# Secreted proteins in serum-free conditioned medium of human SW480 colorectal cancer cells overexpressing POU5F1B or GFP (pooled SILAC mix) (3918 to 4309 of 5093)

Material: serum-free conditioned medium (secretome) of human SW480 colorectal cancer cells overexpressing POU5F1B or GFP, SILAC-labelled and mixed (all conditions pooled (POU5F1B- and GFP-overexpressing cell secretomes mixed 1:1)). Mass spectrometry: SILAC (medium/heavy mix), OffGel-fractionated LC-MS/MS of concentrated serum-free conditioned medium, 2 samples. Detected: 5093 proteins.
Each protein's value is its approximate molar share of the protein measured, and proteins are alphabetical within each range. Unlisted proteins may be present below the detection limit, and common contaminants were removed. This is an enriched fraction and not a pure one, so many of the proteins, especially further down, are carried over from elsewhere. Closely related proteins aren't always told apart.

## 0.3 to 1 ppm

| Gene | Protein | Usual location |
| --- | --- | --- |
| AAGAB | Alpha- and gamma-adaptin-binding protein p34 | cytoplasm and cytosol |
| AAK1 | AP2-associated protein kinase 1 | cell membrane and membrane |
| AATF | Protein AATF | nucleus and nucleolus |
| ABCC1 | Multidrug resistance-associated protein 1 | cell membrane and basolateral cell membrane |
| ABHD12 | Lysophosphatidylserine lipase ABHD12 | endoplasmic reticulum |
| ACAD8 | Isobutyryl-CoA dehydrogenase, mitochondrial | mitochondrion |
| ACAP2 | Arf-GAP with coiled-coil, ANK repeat and PH domain-containing protein 2 | cell membrane and endosome membrane |
| ACSL4 | Long-chain-fatty-acid--CoA ligase 4 | mitochondrion and peroxisome |
| ACSS1 | Acetyl-coenzyme A synthetase 2-like, mitochondrial | mitochondrion |
| ACTR10 | Actin-related protein 10 | cytoplasm and cytoskeleton |
| ADAMTS14 | A disintegrin and metalloproteinase with thrombospondin motifs 14 | secreted and extracellular space |
| ADD3 | Gamma-adducin | cytoplasm and cytoskeleton |
| ADPRM | Manganese-dependent ADP-ribose/CDP-alcohol diphosphatase |  |
| AFG2A | ATPase family gene 2 protein homolog A | cytoplasm and mitochondrion |
| AKAP8 | A-kinase anchor protein 8 | nucleus and nucleolus |
| ALDH3A2 | Aldehyde dehydrogenase family 3 member A2 | microsome membrane and endoplasmic reticulum |
| ALKBH3 | Alpha-ketoglutarate-dependent dioxygenase alkB homolog 3 | nucleus and cytoplasm |
| ALKBH5 | RNA demethylase ALKBH5 | nucleus |
| AMACR | Alpha-methylacyl-CoA racemase | peroxisome and mitochondrion |
| ANGPTL4 | Angiopoietin-related protein 4 | secreted and extracellular space |
| ANKRD28 | Serine/threonine-protein phosphatase 6 regulatory ankyrin repeat subunit A | nucleus and nucleoplasm |
| AP1AR | AP-1 complex-associated regulatory protein | Golgi and late endosome |
| APC | Adenomatous polyposis coli protein | cell junction and adherens junction |
| ARHGAP4 | Rho GTPase-activating protein 4 | cytoplasm |
| ARHGEF35 | Rho guanine nucleotide exchange factor 35 |  |
| ARHGEF39 | Rho guanine nucleotide exchange factor 39 | cell membrane |
| ARID1A | AT-rich interactive domain-containing protein 1A | nucleus |
| ARK2N | Protein ARK2N | nucleus |
| ASH2L | Set1/Ash2 histone methyltransferase complex subunit ASH2 | nucleus |
| ASPSCR1 | Tether containing UBX domain for GLUT4 | endomembrane system and endoplasmic reticulum |
| ATAD3A | ATPase family AAA domain-containing protein 3A | mitochondrion |
| ATF6 | Cyclic AMP-dependent transcription factor ATF-6 alpha | endoplasmic reticulum and Golgi |
| ATL2 | Atlastin-2 | endoplasmic reticulum |
| ATP2A2 | Sarcoplasmic/endoplasmic reticulum calcium ATPase 2 | endoplasmic reticulum and sarcoplasmic reticulum membrane |
| ATRX | Transcriptional regulator ATRX | nucleus and chromosome |
| AURKB | Aurora kinase B | nucleus and chromosome |
| B4GALT5 | Beta-1,4-galactosyltransferase 5 | Golgi |
| BAG4 | BAG family molecular chaperone regulator 4 | cytoplasm |
| BBS1 | BBSome complex member BBS1 | cell projection and cilium membrane |
| BCL7C/BCL7B | B-cell CLL/lymphoma 7 protein family member C |  |
| BCL9L | B-cell CLL/lymphoma 9-like protein | nucleus |
| BDH2 | Dehydrogenase/reductase SDR family member 6 | cytoplasm |
| BLOC1S1 | Biogenesis of lysosome-related organelles complex 1 subunit 1 | mitochondrion and cytoplasm |
| BOD1 | Biorientation of chromosomes in cell division protein 1 | cytoplasm and cytoskeleton |
| BPGM | Bisphosphoglycerate mutase |  |
| BRD4 | Bromodomain-containing protein 4 | nucleus and chromosome |
| C2CD5 | C2 domain-containing protein 5 | cytoplasmic vesicle membrane and cytoplasm |
| C3orf38 | Uncharacterized protein C3orf38 |  |
| CA8 | Carbonic anhydrase-related protein |  |
| CAAP1 | Caspase activity and apoptosis inhibitor 1 |  |
| CACTIN | Splicing factor Cactin | nucleus and cytoplasm |
| CARD8 | Caspase recruitment domain-containing protein 8 | cytoplasm and nucleus |
| CCDC73 | Coiled-coil domain-containing protein 73 |  |
| CCDC82 | Coiled-coil domain-containing protein 82 |  |
| CCDC91 | Coiled-coil domain-containing protein 91 | membrane and Golgi |
| CCNH | Cyclin-H | nucleus |
| CCNT2 | Cyclin-T2 | cytoplasm and perinuclear region |
| CDK5RAP2 | CDK5 regulatory subunit-associated protein 2 | cytoplasm and cytoskeleton |
| CDK5RAP3 | CDK5 regulatory subunit-associated protein 3 | endoplasmic reticulum and cytoplasm |
| CELF1 | CUGBP Elav-like family member 1 | nucleus and cytoplasm |
| CENPC | Centromere protein C | nucleus and chromosome |
| CENPH | Centromere protein H | nucleus and chromosome |
| CERS2 | Ceramide synthase 2 | endoplasmic reticulum |
| CHD4 | Chromodomain-helicase-DNA-binding protein 4 | nucleus and cytoplasm |
| CHMP6 | Charged multivesicular body protein 6 | endomembrane system and endosome membrane |
| CHRAC1 | Chromatin accessibility complex protein 1 | nucleus |
| CHST12 | Carbohydrate sulfotransferase 12 | Golgi |
| CIB1 | Calcium and integrin-binding protein 1 | membrane and cell membrane |
| CKAP4 | Cytoskeleton-associated protein 4 | endoplasmic reticulum and cell membrane |
| CLPB | Mitochondrial disaggregase | mitochondrion |
| CMPK2 | UMP-CMP kinase 2, mitochondrial | mitochondrion |
| CNOT2 | CCR4-NOT transcription complex subunit 2 | cytoplasm and nucleus |
| COL4A1 | Collagen alpha-1(IV) chain | secreted and extracellular space |
| COL6A2 | Collagen alpha-2(VI) chain | secreted and extracellular space |
| COL7A1 | Collagen alpha-1(VII) chain | secreted and extracellular space |
| COX5A | Cytochrome c oxidase subunit 5A, mitochondrial | mitochondrion |
| CRADD | Death domain-containing protein CRADD | cytoplasm and nucleus |
| CRELD1 | Protein disulfide isomerase CRELD1 | membrane |
| CSK | Tyrosine-protein kinase CSK | cytoplasm and cell membrane |
| CTCF | Transcriptional repressor CTCF | nucleus and nucleoplasm |
| CTDSPL2 | CTD small phosphatase-like protein 2 |  |
| CTSK | Cathepsin K | lysosome and secreted |
| CUL7 | Cullin-7 | cytoplasm and cytoskeleton |
| CXCR4 | C-X-C chemokine receptor type 4 | cell membrane and cell junction |
| CYBRD1 | Plasma membrane ascorbate-dependent reductase CYBRD1 | cell membrane and apical cell membrane |
| DDX31 | ATP-dependent DNA helicase DDX31 | nucleus and nucleolus |
| DECR1 | 2,4-dienoyl-CoA reductase [(3E)-enoyl-CoA-producing], mitochondrial | mitochondrion |
| DHX16 | Pre-mRNA-splicing factor ATP-dependent RNA helicase DHX16 | nucleus and nucleoplasm |
| DHX35 | Probable ATP-dependent RNA helicase DHX35 |  |
| DIDO1 | Death-inducer obliterator 1 | cytoplasm and nucleus |
| DNAJC13 | DnaJ homolog subfamily C member 13 | early endosome and early endosome membrane |
| DNMT3A | DNA (cytosine-5)-methyltransferase 3A | nucleus and chromosome |
| DOK1 | Docking protein 1 | cytoplasm and nucleus |
| DPH5 | Diphthine methyl ester synthase |  |
| DR1 | Protein Dr1 | nucleus |
| DST | Dystonin | cytoplasm and cytoskeleton |
| DTX3L | E3 ubiquitin-protein ligase DTX3L | cytoplasm and nucleus |
| EDC4 | Enhancer of mRNA-decapping protein 4 | cytoplasm and p-body |
| EEFSEC | Selenocysteine-specific elongation factor | cytoplasm and nucleus |
| EGFL7 | Epidermal growth factor-like protein 7 | secreted and extracellular space |
| EGLN1 | Egl nine homolog 1 | cytoplasm and nucleus |
| EIF2B3 | Translation initiation factor eIF2B subunit gamma | cytoplasm and cytosol |
| ELF1 | ETS-related transcription factor Elf-1 | nucleus |
| ELFN1 | Protein ELFN1 | membrane and cell projection |
| EMSY | BRCA2-interacting transcriptional repressor EMSY | nucleus |
| ENTPD4 | Ectonucleoside triphosphate diphosphohydrolase 4 | cytoplasmic vesicle and autophagosome membrane |
| EPPK1 | Epiplakin | cytoplasm and cytoskeleton |
| ERCC6L | DNA excision repair protein ERCC-6-like | chromosome and centromere |
| ERF | ETS domain-containing transcription factor ERF | nucleus |
| ETFB | Electron transfer flavoprotein subunit beta | mitochondrion |
| EXOC4 | Exocyst complex component 4 | midbody and midbody ring |
| FAM111B | Serine protease FAM111B |  |
| FAM171A1 | Protein FAM171A1 | cell membrane |
| FAM98A | Protein FAM98A |  |
| FAT3 | Protocadherin Fat 3 | membrane |
| FBXO17 | F-box only protein 17 |  |
| FBXO3 | F-box only protein 3 | nucleus |
| FGD6 | FYVE, RhoGEF and PH domain-containing protein 6 | cytoplasm and cytoskeleton |
| FGGY | FGGY carbohydrate kinase domain-containing protein |  |
| FLRT3 | Leucine-rich repeat transmembrane protein FLRT3 | cell membrane and presynaptic cell membrane |
| FLT4 | Vascular endothelial growth factor receptor 3 | cell membrane and cytoplasm |
| FOXQ1 | Forkhead box protein Q1 | nucleus |
| FZD1 | Frizzled-1 | cell membrane |
| GAMT | Guanidinoacetate N-methyltransferase |  |
| GAN | Gigaxonin | cytoplasm and cytoskeleton |
| GAS2L3 | GAS2-like protein 3 | cytoplasm and cytoskeleton |
| GGA1 | ADP-ribosylation factor-binding protein GGA1 | Golgi and endosome membrane |
| GLS | Glutaminase kidney isoform, mitochondrial | mitochondrion and cytoplasm |
| GNAI3 | Guanine nucleotide-binding protein G(i) subunit alpha-3 | cytoplasm and cell membrane |
| GNAQ | Guanine nucleotide-binding protein G(q) subunit alpha | cell membrane and Golgi |
| GNL3L | Guanine nucleotide-binding protein-like 3-like protein | nucleus and nucleolus |
| GOLGB1 | Golgin subfamily B member 1 | Golgi |
| GPC2 | Glypican-2 | cell membrane and secreted |
| GPN3 | GPN-loop GTPase 3 |  |
| GRSF1 | G-rich sequence factor 1 | mitochondrion and cytoplasm |
| GSTA1/GSTA2 | Glutathione S-transferase A1 | cytoplasm |
| GTF3C3 | General transcription factor 3C polypeptide 3 | nucleus |
| GTF3C4 | General transcription factor 3C polypeptide 4 | nucleus |
| GTF3C5 | General transcription factor 3C polypeptide 5 | nucleus |
| HADHB | Trifunctional enzyme subunit beta, mitochondrial | mitochondrion and endoplasmic reticulum |
| HBS1L | HBS1-like protein | cytoplasm |
| HDHD5 | Haloacid dehalogenase-like hydrolase domain-containing 5 |  |
| HIP1R | Huntingtin-interacting protein 1-related protein | cytoplasm and perinuclear region |
| HIRIP3 | HIRA-interacting protein 3 | nucleus |
| HJURP | Holliday junction recognition protein | nucleus and nucleolus |
| HMCES | Abasic site processing protein HMCES | chromosome |
| IFNAR1 | Interferon alpha/beta receptor 1 | cell membrane and late endosome |
| IFT22 | Intraflagellar transport protein 22 homolog | cell projection and cilium |
| IFT80 | Intraflagellar transport protein 80 homolog | cytoplasm and cytoskeleton |
| IGDCC4 | Immunoglobulin superfamily DCC subclass member 4 | cell membrane |
| IGF2BP2 | Insulin-like growth factor 2 mRNA-binding protein 2 | nucleus and cytoplasm |
| IGF2BP3 | Insulin-like growth factor 2 mRNA-binding protein 3 | nucleus and cytoplasm |
| IGFALS | Insulin-like growth factor-binding protein complex acid labile subunit | secreted and extracellular space |
| ILDR2 | Immunoglobulin-like domain-containing receptor 2 | endoplasmic reticulum and cell junction |
| INTS3 | Integrator complex subunit 3 | nucleus and cytoplasm |
| INTS6 | Integrator complex subunit 6 | nucleus and chromosome |
| IPO9 | Importin-9 | cytoplasm and nucleus |
| ISCA2 | Iron-sulfur cluster assembly 2 homolog, mitochondrial | mitochondrion |
| ISOC2 | Isochorismatase domain-containing protein 2 | cytoplasm and nucleus |
| ITFG1 | T-cell immunomodulatory protein | secreted and membrane |
| ITSN2 | Intersectin-2 | cytoplasm |
| KDM1A | Lysine-specific histone demethylase 1A | nucleus and chromosome |
| KDM1B | Lysine-specific histone demethylase 2 | nucleus and chromosome |
| KMT2C | Histone-lysine N-methyltransferase 2C | nucleus |
| KPNA6 | Importin subunit alpha-7 |  |
| KXD1 | KxDL motif-containing protein 1 | lysosome |
| LPIN2 | Phosphatidate phosphatase LPIN2 | nucleus and cytoplasm |
| LRRC1 | Leucine-rich repeat-containing protein 1 | cytoplasm and membrane |
| LRWD1 | Leucine-rich repeat and WD repeat-containing protein 1 | nucleus and chromosome |
| LYSMD2 | LysM and putative peptidoglycan-binding domain-containing protein 2 |  |
| MAGED1 | Melanoma-associated antigen D1 | cytoplasm and cell membrane |
| MAP1S | Microtubule-associated protein 1S | nucleus and cytoplasm |
| MAP4K3 | Mitogen-activated protein kinase kinase kinase kinase 3 |  |
| MARK2 | Serine/threonine-protein kinase MARK2 | cell membrane and cytoplasm |
| MCM10 | Protein MCM10 homolog | nucleus |
| MCRIP2 | MAPK regulated corepressor interacting protein 2 | cytoplasm and stress granule |
| MED11 | Mediator of RNA polymerase II transcription subunit 11 | nucleus |
| MED4 | Mediator of RNA polymerase II transcription subunit 4 | nucleus |
| METAP1D | Methionine aminopeptidase 1D, mitochondrial | mitochondrion |
| MFSD9 | Major facilitator superfamily domain-containing protein 9 | membrane |
| MICALL1 | MICAL-like protein 1 | recycling endosome membrane and late endosome membrane |
| MIOS | GATOR2 complex protein MIOS | lysosome |
| MMP9 | Matrix metalloproteinase-9 | secreted and extracellular space |
| MMTAG2 | Multiple myeloma tumor-associated protein 2 |  |
| MORC2 | ATPase MORC2 | nucleus and cytoplasm |
| MORF4L1 | Mortality factor 4-like protein 1 | nucleus |
| MPLKIP | M-phase-specific PLK1-interacting protein | nucleus and cytoplasm |
| MTA2 | Metastasis-associated protein MTA2 | nucleus |
| MTFR1 | Mitochondrial fission regulator 1 | mitochondrion |
| MTMR12 | Myotubularin-related protein 12 | cytoplasm and sarcoplasmic reticulum |
| MTR | Methionine synthase | cytoplasm |
| MTRF1 | Peptide chain release factor 1, mitochondrial | mitochondrion |
| MYCBP2 | E3 ubiquitin-protein ligase MYCBP2 | nucleus and cell projection |
| MYH14 | Myosin-14 |  |
| MYO6 | Unconventional myosin-VI | Golgi and nucleus |
| NAPG | Gamma-soluble NSF attachment protein | membrane and Golgi |
| NARS2 | Asparaginyl-tRNA synthetase | mitochondrion |
| NCBP3 | Nuclear cap-binding protein subunit 3 | nucleus and cytoplasm |
| NDUFA3 | NADH dehydrogenase [ubiquinone] 1 alpha subcomplex subunit 3 | mitochondrion |
| NIPBL | Nipped-B-like protein | nucleus and chromosome |
| NKRF | NF-kappa-B-repressing factor | nucleus and nucleolus |
| NOC3L | Nucleolar complex protein 3 homolog | nucleus and nucleolus |
| NRXN1 | Neurexin-1 | presynaptic cell membrane |
| NSMCE4A | Non-structural maintenance of chromosomes element 4 homolog A | nucleus and chromosome |
| NUP58 | Nucleoporin p58/p45 | nucleus and nuclear pore complex |
| OGDH | 2-oxoglutarate dehydrogenase complex component E1 | mitochondrion and nucleus |
| OTUD4 | OTU domain-containing protein 4 | cytoplasm and nucleus |
| OTUD5 | OTU domain-containing protein 5 | nucleus |
| OTULIN | Ubiquitin thioesterase otulin | cytoplasm |
| PACS1 | Phosphofurin acidic cluster sorting protein 1 | Golgi |
| PAF1 | RNA polymerase II-associated factor 1 homolog | nucleus |
| PAG1 | Phosphoprotein associated with glycosphingolipid-enriched microdomains 1 | cell membrane |
| PAPSS2 | Bifunctional 3'-phosphoadenosine 5'-phosphosulfate synthase 2 |  |
| PARN | Poly(A)-specific ribonuclease PARN | nucleus and cytoplasm |
| PCCB | Propionyl-CoA carboxylase beta chain, mitochondrial | mitochondrion |
| PCGF6 | Polycomb group RING finger protein 6 | nucleus |
| PDCD2 | Programmed cell death protein 2 | nucleus |
| PDCL | Phosducin-like protein | cell projection and cilium |
| PDHA1 | Pyruvate dehydrogenase E1 component subunit alpha, somatic form, mitochondrial | mitochondrion |
| PDK2 | [Pyruvate dehydrogenase (acetyl-transferring)] kinase isozyme 2, mitochondrial | mitochondrion |
| PDRG1 | p53 and DNA damage-regulated protein 1 | cytoplasm |
| PEX1 | Peroxisomal ATPase PEX1 | cytoplasm and cytosol |
| PHIP | PH-interacting protein | nucleus |
| PIH1D1 | PIH1 domain-containing protein 1 | nucleus |
| PIK3C2A | Phosphatidylinositol 4-phosphate 3-kinase C2 domain-containing subunit alpha | cell membrane and cytoplasmic vesicle |
| PIK3C3 | Phosphatidylinositol 3-kinase catalytic subunit type 3 | midbody and late endosome |
| PITRM1 | Presequence protease, mitochondrial | mitochondrion |
| PKP4 | Plakophilin-4 | cell junction and desmosome |
| PLA2G7 | Platelet-activating factor acetylhydrolase | secreted and extracellular space |
| PLEKHA5 | Pleckstrin homology domain-containing family A member 5 | cytoplasm |
| POMGNT2 | Protein O-linked-mannose beta-1,4-N-acetylglucosaminyltransferase 2 | endoplasmic reticulum |
| POMT2 | Protein O-mannosyl-transferase 2 | endoplasmic reticulum |
| PPAN | Suppressor of SWI4 1 homolog | nucleus and nucleolus |
| PPM1A | Protein phosphatase 1A | nucleus and cytoplasm |
| PPP1R10 | Serine/threonine-protein phosphatase 1 regulatory subunit 10 | nucleus and chromosome |
| PPP1R12C | Protein phosphatase 1 regulatory subunit 12C | cytoplasm and cytoskeleton |
| PPP1R13L | RelA-associated inhibitor | cytoplasm and nucleus |
| PPP1R21 | Protein phosphatase 1 regulatory subunit 21 | early endosome |
| PRIM2 | DNA primase large subunit |  |
| PRKAR1B | cAMP-dependent protein kinase type I-beta regulatory subunit | cell membrane |
| PRKCD | Protein kinase C delta type | cytoplasm and perinuclear region |
| PRMT7 | Protein arginine N-methyltransferase 7 | cytoplasm and cytosol |
| PRPF6 | Pre-mRNA-processing factor 6 | nucleus and nucleoplasm |
| PRR36 | Proline-rich protein 36 |  |
| PRRC2B | Protein PRRC2B |  |
| PSG2 | Pregnancy-specific beta-1-glycoprotein 2 | secreted |
| PTBP2 | Polypyrimidine tract-binding protein 2 | nucleus |
| PYGO2 | Pygopus homolog 2 | nucleus |
| RAB13 | Ras-related protein Rab-13 | cell membrane and cytoplasmic vesicle membrane |
| RAB24 | Ras-related protein Rab-24 | cytoplasm and cytosol |
| RABGAP1 | Rab GTPase-activating protein 1 | cytoplasm and cytosol |
| RAD1 | Cell cycle checkpoint protein RAD1 | nucleus |
| RAF1 | RAF proto-oncogene serine/threonine-protein kinase | cytoplasm and cell membrane |
| RALBP1 | RalA-binding protein 1 | cell membrane and cytoplasm |
| RANBP9 | Ran-binding protein 9 | cytoplasm and nucleus |
| RAPH1 | Ras-associated and pleckstrin homology domains-containing protein 1 | cell membrane and cell projection |
| RASGRP1 | RAS guanyl-releasing protein 1 | cytoplasm and cytosol |
| RBM12B | RNA-binding protein 12B |  |
| RBM26 | RNA-binding protein 26 |  |
| RBM27 | RNA-binding protein 27 | cytoplasm and nucleus |
| RBM6 | RNA-binding protein 6 | nucleus |
| RCCD1 | RCC1 domain-containing protein 1 | chromosome |
| REEP3 | Receptor expression-enhancing protein 3 | endoplasmic reticulum |
| RELT | Tumor necrosis factor receptor superfamily member 19L | cell membrane and cytoplasm |
| RGCC | Regulator of cell cycle RGCC | cytoplasm and nucleus |
| RHOBTB3 | Rho-related BTB domain-containing protein 3 | Golgi |
| RIC8A | Chaperone Ric-8A | cytoplasm and cell cortex |
| RIPK1 | Receptor-interacting serine/threonine-protein kinase 1 | cytoplasm and cell membrane |
| RIPOR1 | Rho family-interacting cell polarization regulator 1 | cytoplasm and Golgi |
| RITA1 | RBPJ-interacting and tubulin-associated protein 1 | cytoplasm and nucleus |
| RNF126 | E3 ubiquitin-protein ligase RNF126 | cytoplasm and nucleus |
| RNF149 | E3 ubiquitin-protein ligase RNF149 | membrane |
| RNF214 | RING finger protein 214 |  |
| RNF40 | E3 ubiquitin-protein ligase BRE1B | nucleus |
| RRM2B | Ribonucleoside-diphosphate reductase subunit M2 B | cytoplasm and nucleus |
| RSBN1 | Lysine-specific demethylase 9 | nucleus |
| RSRC1 | Serine/Arginine-related protein 53 | nucleus and cytoplasm |
| RUBCN | Run domain Beclin-1-interacting and cysteine-rich domain-containing protein | late endosome and lysosome |
| SARS2 | Serine--tRNA ligase, mitochondrial | mitochondrion |
| SCAF4 | SR-related and CTD-associated factor 4 | nucleus |
| SCAI | Protein SCAI | membrane and nucleus |
| SCAMP1 | Secretory carrier-associated membrane protein 1 | Golgi and recycling endosome membrane |
| SCARB2 | Lysosome membrane protein 2 | lysosome |
| SCYL1 | N-terminal kinase-like protein | cytoplasm and cytoskeleton |
| SCYL2 | SCY1-like protein 2 | cytoplasmic vesicle and clathrin-coated vesicle |
| SEC24B | Protein transport protein Sec24B | cytoplasmic vesicle and copii-coated vesicle membrane |
| SEC24D | Protein transport protein Sec24D | cytoplasmic vesicle and copii-coated vesicle membrane |
| SEL1L | Protein sel-1 homolog 1 | endoplasmic reticulum |
| SEMG1 | Semenogelin-1 | secreted |
| SERPINA12 | Serpin A12 | secreted |
| SERPINB7 | Serpin B7 | cytoplasm |
| SFRP4 | Secreted frizzled-related protein 4 | secreted |
| SH3BP4 | SH3 domain-binding protein 4 | membrane and clathrin-coated pit |
| SIN3A | Paired amphipathic helix protein Sin3a | nucleus and nucleolus |
| SIRT5 | NAD-dependent protein deacylase sirtuin-5, mitochondrial | mitochondrion and cytoplasm |
| SMIM12 | Small integral membrane protein 12 | membrane |
| SNX17 | Sorting nexin-17 | cytoplasm and early endosome |
| SNX33 | Sorting nexin-33 | cytoplasm and cytosol |
| SP100 | Nuclear autoantigen Sp-100 | nucleus and pml body |
| SPAST | Spastin | membrane and endoplasmic reticulum |
| SPECC1 | Cytospin-B | nucleus and membrane |
| SQOR | Sulfide:quinone oxidoreductase, mitochondrial | mitochondrion |
| STAG2 | Cohesin subunit SA-2 | nucleus and chromosome |
| STAT5B | Signal transducer and activator of transcription 5B | cytoplasm and nucleus |
| STK35 | Serine/threonine-protein kinase 35 | nucleus and nucleolus |
| STXBP4 | Syntaxin-binding protein 4 | cytoplasm |
| SULT2B1 | Sulfotransferase 2B1 | cytoplasm and cytosol |
| TACC1 | Transforming acidic coiled-coil-containing protein 1 | cytoplasm and nucleus |
| TAF3 | Transcription initiation factor TFIID subunit 3 | nucleus |
| TBC1D13 | TBC1 domain family member 13 | membrane and cytoplasm |
| TBCC | Tubulin-specific chaperone C | cytoplasm |
| TBCD | Tubulin-specific chaperone D | cell junction and tight junction |
| TFIP11 | Tuftelin-interacting protein 11 | cytoplasm and nucleus |
| THAP4 | Peroxynitrite isomerase THAP4 | cytoplasm and nucleus |
| THOC2 | THO complex subunit 2 | nucleus and cytoplasm |
| THUMPD3 | tRNA (guanine(6)-N(2))-methyltransferase THUMP3 | cytoplasm |
| TIE1 | Tyrosine-protein kinase receptor Tie-1 | cell membrane |
| TMEM109 | Voltage-gated monoatomic cation channel TMEM109 | nucleus and endoplasmic reticulum |
| TMEM132C | Transmembrane protein 132C | membrane |
| TMEM165 | Putative divalent cation/proton antiporter TMEM165 | Golgi |
| TMEM248 | Transmembrane protein 248 | membrane |
| TMEM45B | Transmembrane protein 45B | endosome membrane and lysosome |
| TMF1 | TATA element modulatory factor | cytoplasm and nucleus |
| TMLHE | Trimethyllysine dioxygenase, mitochondrial | mitochondrion |
| TNK2 | Activated CDC42 kinase 1 | cell membrane and nucleus |
| TNS4 | Tensin-4 | cell junction and focal adhesion |
| TOE1 | Target of EGR1 protein 1 | nucleus and nucleolus |
| TPCN1 | Two pore channel protein 1 | lysosome and endosome membrane |
| TRAPPC2L | Trafficking protein particle complex subunit 2-like protein | cytoplasm and perinuclear region |
| TRIM21 | E3 ubiquitin-protein ligase TRIM21 | cytoplasm and cytoplasmic vesicle |
| TRIM44 | Tripartite motif-containing protein 44 |  |
| TRIP13 | Pachytene checkpoint protein 2 homolog |  |
| TSC1 | Hamartin | lysosome and cytoplasm |
| TSKU | Tsukushi | secreted |
| TSR1 | Pre-rRNA-processing protein TSR1 homolog | nucleus and nucleolus |
| TUBB4A | Tubulin beta-4A chain | cytoplasm and cytoskeleton |
| TXNL4B | Thioredoxin-like protein 4B | nucleus |
| TYRO3 | Tyrosine-protein kinase receptor TYRO3 | cell membrane |
| UAP1L1 | UDP-N-acetylhexosamine pyrophosphorylase-like protein 1 |  |
| UBE2Q1 | Ubiquitin-conjugating enzyme E2 Q1 | nucleus and cell projection |
| UBP1 | Upstream-binding protein 1 | nucleus |
| UGCG | Ceramide glucosyltransferase | Golgi |
| USP20 | Ubiquitin carboxyl-terminal hydrolase 20 | cytoplasm and endoplasmic reticulum |
| USP28 | Ubiquitin carboxyl-terminal hydrolase 28 | nucleus and nucleoplasm |
| USP6NL | USP6 N-terminal-like protein | Golgi and cytoplasmic vesicle |
| UTP25 | U3 small nucleolar RNA-associated protein 25 homolog | nucleus and nucleolus |
| UTP3 | Something about silencing protein 10 | nucleus and nucleolus |
| VDAC3 | Non-selective voltage-gated ion channel VDAC3 | mitochondrion and membrane |
| VWA8 | von Willebrand factor A domain-containing protein 8 | mitochondrion and peroxisome |
| WDFY1 | WD repeat and FYVE domain-containing protein 1 | early endosome |
| WDR18 | WD repeat-containing protein 18 | nucleus and nucleolus |
| WDR46 | WD repeat-containing protein 46 | nucleus and nucleolus |
| WDSUB1 | WD repeat, SAM and U-box domain-containing protein 1 |  |
| WNT5A | Protein Wnt-5a | secreted and extracellular space |
| WWC1 | Protein KIBRA | cytoplasm and perinuclear region |
| XPO4 | Exportin-4 | cytoplasm and nucleus |
| XPO5 | Exportin-5 | nucleus and cytoplasm |
| XXYLT1 | Xyloside xylosyltransferase 1 | endoplasmic reticulum |
| ZC2HC1A | Zinc finger C2HC domain-containing protein 1A |  |
| ZC3H13 | Zinc finger CCCH domain-containing protein 13 | nucleus and nucleoplasm |
| ZFYVE19 | Abscission/NoCut checkpoint regulator | cytoplasm and cytoskeleton |
| ZMYND8 | MYND-type zinc finger-containing chromatin reader ZMYND8 | nucleus and chromosome |
| ZNF319 | Zinc finger protein 319 | nucleus |
| ZNF624 | Zinc finger protein 624 | nucleus |

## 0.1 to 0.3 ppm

| Gene name | Protein | Usual location |
| --- | --- | --- |
| ADARB1 | Double-stranded RNA-specific editase 1 | nucleus and nucleolus |
| ANKRD40 | Ankyrin repeat domain-containing protein 40 |  |
| ATP5PO | ATP synthase peripheral stalk subunit OSCP, mitochondrial | mitochondrion |
| BRMS1L | Breast cancer metastasis-suppressor 1-like protein | nucleus |
| CCNY | Cyclin-Y | cell membrane and nucleus |
| CHN1 | N-chimaerin |  |
| COMMD10 | COMM domain-containing protein 10 | cytoplasm and nucleus |
| CRNN | Cornulin | cytoplasm |
| CRYBG2 | Beta/gamma crystallin domain-containing protein 2 |  |
| ERBIN | Erbin | cell junction and hemidesmosome |
| ETHE1 | Persulfide dioxygenase ETHE1, mitochondrial | cytoplasm and nucleus |
| FNBP4 | Formin-binding protein 4 |  |
| HMMR | Hyaluronan mediated motility receptor | cell surface and cytoplasm |
| ITGB3 | Integrin beta-3 | cell membrane and cell projection |
| MAPK3 | Mitogen-activated protein kinase 3 | cytoplasm and nucleus |
| MBNL1 | Muscleblind-like protein 1 | nucleus and cytoplasm |
| MUC1 | Mucin-1 | apical cell membrane and secreted |
| MYO18A | Unconventional myosin-XVIIIa | Golgi and cytoplasm |
| NEURL4 | Neuralized-like protein 4 | cytoplasm and cytoskeleton |
| PALS1 | Protein PALS1 | Golgi and cell membrane |
| PPP4R1 | Serine/threonine-protein phosphatase 4 regulatory subunit 1 |  |
| RPL10 | Large ribosomal subunit protein uL16 | cytoplasm |
| SGTB | Small glutamine-rich tetratricopeptide repeat-containing protein beta |  |
| SRFBP1 | Serum response factor-binding protein 1 | cytoplasm and perinuclear region |
| TUT7 | Terminal uridylyltransferase 7 | cytoplasm |
| WAC | WW domain-containing adapter protein with coiled-coil | nucleus |
| WDR70 | WD repeat-containing protein 70 |  |
| ZNF721 | Zinc finger protein 721 | nucleus |